# LOC100811552 mitochondrial processing peptidase in Glycine max

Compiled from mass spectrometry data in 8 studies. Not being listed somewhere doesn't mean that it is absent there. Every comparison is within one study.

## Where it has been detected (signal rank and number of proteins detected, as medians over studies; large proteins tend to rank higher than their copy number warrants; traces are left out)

- leaf — rank 310 of 1800 (4 studies, 190 to 500)
- root — rank 790 of 5500 (1 study)
- tofu — rank 460 of 1300 (1 study)
- miso (microbial community with Glycine max) — rank 430 of 1200 (1 study)
- leaf (Glycine max with Tetranychus urticae) — rank 370 of 840 (1 study)
- radicle — rank 810 of 3100 (1 study)
- alternative protein food — rank 1600 of 4300 (1 study)